pabC, 4-amino-4-deoxychorismate lyase in Pseudomonas putida

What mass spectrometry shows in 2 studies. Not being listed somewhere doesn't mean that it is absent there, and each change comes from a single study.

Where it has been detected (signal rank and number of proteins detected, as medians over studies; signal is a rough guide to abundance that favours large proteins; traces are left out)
cultured cells  rank 1400 of 2600 (1 study)

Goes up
Pseudomonas putida KT2440 engineered strain 2595; 48 h vs 8 h in deepwell plates: quantified only in deepwell 48 h (n=3)

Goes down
Pseudomonas putida KT2440 cells in early exponential growth; 0.2 mM NaF vs no NaF in crcB deletion: 1.6× (n=3)